# ytkD – Putative 8-oxo-dGTP diphosphatase YtkD in Bacillus subtilis [O35013]

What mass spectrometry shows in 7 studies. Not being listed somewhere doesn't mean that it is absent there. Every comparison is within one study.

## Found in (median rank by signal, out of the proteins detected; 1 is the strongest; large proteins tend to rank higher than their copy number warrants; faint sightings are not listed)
- spores and germinating cells [rank 600 of 1500 (1 study)]
- spores [rank 930 of 1800 (1 study)]
- cultured cells [rank 1000 of 1700 (4 studies, 860 to 1100)]
- pellicle biofilm [rank 1300 of 2500 (1 study)]

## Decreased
- Bacillus subtilis 168 cells grown in LB | transition phase vs late exponential phase, wild type | 1.5× (n=4)